# Oryza sativa Os01g0210600 (Os01g0210600 protein) [Q9LE07]

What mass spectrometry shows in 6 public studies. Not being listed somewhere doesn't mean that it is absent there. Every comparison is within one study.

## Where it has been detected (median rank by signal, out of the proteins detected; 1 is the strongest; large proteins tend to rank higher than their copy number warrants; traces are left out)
  cultured cells: rank 580 of 1900 (1 study)
  seed: rank 1000 of 6000 (1 study)
  leaf: rank 1300 of 6800 (2 studies)
  seedling: rank 1000 of 4200 (1 study)
  shoot: rank 1400 of 4300 (1 study)
  shoot (Oryza sativa with Rhizoctonia solani): rank 2100 of 4300 (1 study)

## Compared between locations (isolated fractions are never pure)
  seed vs leaf, in Oryza sativa: 13x higher (n=3)